## BRF1 homolog, subunit of RNA polymerase III transcription initiation factor IIIB (S. cerevisiae) (Predicted), isoform CRA_a (Brf1), Rattus norvegicus [D4A8W8]

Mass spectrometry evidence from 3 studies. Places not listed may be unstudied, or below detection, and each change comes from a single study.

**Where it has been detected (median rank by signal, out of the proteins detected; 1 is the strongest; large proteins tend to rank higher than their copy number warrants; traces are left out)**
- INS-1E cells: #6000 of 10000 (1 study)

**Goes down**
- rat INS-1E insulinoma cells; thapsigargin 200 nM (16 h) vs untreated: 1.5x (n=2)
- rat INS-1E insulinoma cells; thapsigargin 200 nM (24 h) vs untreated: 1.6x (n=2)
- membrane-enriched fraction of rat L6 myoblast cell line differentiated into myotubes; 3 days of differentiation vs undifferentiated myoblasts: 1.9x (n=3)
- membrane-enriched fraction of rat L6 myoblast cell line differentiated into myotubes; 7-day myotubes vs undifferentiated myoblasts: 1.8x (n=3)

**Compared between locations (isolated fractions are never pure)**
- Rattus norvegicus INS-1E cells; cytoplasm vs total lysate: 1.5x higher (n=3)